Title: HSD17B1 (Estradiol 17-beta-dehydrogenase) in Bos taurus

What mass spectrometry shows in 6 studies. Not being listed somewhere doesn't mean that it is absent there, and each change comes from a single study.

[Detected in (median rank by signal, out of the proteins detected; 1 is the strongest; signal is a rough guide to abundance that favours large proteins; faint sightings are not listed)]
  cumulus cells — no. 25 of 2100 (1 study)
  4-6 cell embryo — no. 94 of 1600 (1 study)
  8-12 cell embryo — no. 110 of 1600 (1 study)
  blastocyst — no. 360 of 2200 (2 studies, 300 to 410)
  embryo — no. 390 of 1700 (1 study)
  oocytes — no. 270 of 700 (2 studies, 62 to 480)